Chlamydomonas reinhardtii CHLRE_14g616600v5 – G domain-containing protein

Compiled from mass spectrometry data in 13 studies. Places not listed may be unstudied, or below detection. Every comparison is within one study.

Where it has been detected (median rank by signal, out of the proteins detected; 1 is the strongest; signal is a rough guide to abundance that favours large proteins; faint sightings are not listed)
  cultured cells | no. 840 of 2600 (11 studies, middle half 630 to 1200)

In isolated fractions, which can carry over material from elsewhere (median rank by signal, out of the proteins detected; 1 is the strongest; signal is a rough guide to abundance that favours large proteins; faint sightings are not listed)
  thylakoids, BN-PAGE gel region | no. 170 of 820 (1 study)

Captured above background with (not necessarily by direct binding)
  uL5c-HA pull-down vs untagged control, both at 25 °C [anti-HA pull-downs of plastid ribosomes (uL5c-HA) from Chlamydomonas reinhardtii CC-1690 cells vs anti-HA pull-downs from Chlamydomonas reinhardtii CC-1690 cells without HA-tagged protein]: 13x (n=3)
  uL5c-HA pull-down vs untagged control, both after 15 min at 40 °C [anti-HA pull-downs of plastid ribosomes (uL5c-HA) from Chlamydomonas reinhardtii CC-1690 cells vs anti-HA pull-downs from Chlamydomonas reinhardtii CC-1690 cells without HA-tagged protein]: 23x (n=3)
  uL5c-HA pull-down vs untagged control, both after 180 min at 40 °C [anti-HA pull-downs of plastid ribosomes (uL5c-HA) from Chlamydomonas reinhardtii CC-1690 cells vs anti-HA pull-downs from Chlamydomonas reinhardtii CC-1690 cells without HA-tagged protein]: 190x (n=3)